# dnajc3b – DnaJ (Hsp40) homolog, subfamily C, member 3b in Danio rerio

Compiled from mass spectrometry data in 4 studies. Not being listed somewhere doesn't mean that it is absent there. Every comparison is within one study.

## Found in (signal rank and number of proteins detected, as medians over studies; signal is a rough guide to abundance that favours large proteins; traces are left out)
larval trunk  #2500 of 5700 (1 study)
sperm  #2700 of 4700 (1 study)
atrium  #3400 of 5300 (1 study)
PAC2 cells  #4300 of 6400 (1 study)

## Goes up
zebrafish PAC2 embryonic cell line cultured cells | day 14 (stationary phase) vs day 8 (exponential phase) | 1.7× (n=4)